Pseudomonas aeruginosa PA0388 DUF4426 domain-containing protein

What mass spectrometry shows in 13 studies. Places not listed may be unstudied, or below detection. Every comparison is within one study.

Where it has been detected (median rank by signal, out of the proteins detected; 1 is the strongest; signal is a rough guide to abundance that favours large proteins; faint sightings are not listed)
cultured cells | #740 of 2800 (9 studies, middle half 250 to 970)
intracellular in epithelial cells (Pseudomonas aeruginosa with Homo sapiens) | #930 of 4200 (1 study)
cultured cells (Pseudomonas aeruginosa with Pseudomonas phage phiKZ) | #1200 of 3000 (2 studies, 990 to 1400)
cultured cells (Pseudomonas aeruginosa with Pseudomonas phage WCHPA-P1) | #1500 of 3400 (1 study)

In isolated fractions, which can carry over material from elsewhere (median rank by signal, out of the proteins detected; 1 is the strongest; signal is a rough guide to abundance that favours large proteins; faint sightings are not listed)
cultured cells, soluble fraction | #260 of 2200 (1 study)
cultured cells, extracellular vesicles | #380 of 1800 (1 study)

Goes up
Pseudomonas aeruginosa clinical isolate LESB58 grown in cation-adjusted Mueller-Hinton broth | hydrogen peroxide (2 h) vs untreated 2 h control | 2.5x (n=4)
Pseudomonas aeruginosa PAO1 cells | 10 µM D3 vs DMSO | 2.2x (n=4)

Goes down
Pseudomonas aeruginosa clinical isolate LESB58 grown in cation-adjusted Mueller-Hinton broth | aztreonam (4 h) vs untreated 4 h control | 6.4x (n=4)
Pseudomonas aeruginosa clinical isolate LESB58 grown in cation-adjusted Mueller-Hinton broth | carbenicillin (4 h) vs untreated 4 h control | 2.7x (n=4)
Pseudomonas aeruginosa clinical isolate LESB58 grown in cation-adjusted Mueller-Hinton broth | piperacillin (4 h) vs untreated 4 h control | 5.8x (n=4)
Pseudomonas aeruginosa cultured in LB medium to early stationary phase | oxaborole-resistant mutant 5 vs wild type | 1.5x (n=4)
Pseudomonas aeruginosa cultured in LB medium to early stationary phase | oxaborole-resistant mutant 7 vs wild type | 1.6x (n=4)
Pseudomonas aeruginosa cultured in LB medium to early stationary phase | oxaborole-resistant mutant 10 vs wild type | 1.6x (n=4)
Pseudomonas aeruginosa cultured in LB medium to early stationary phase | oxaborole-resistant mutant 11 vs wild type | 2.1x (n=4)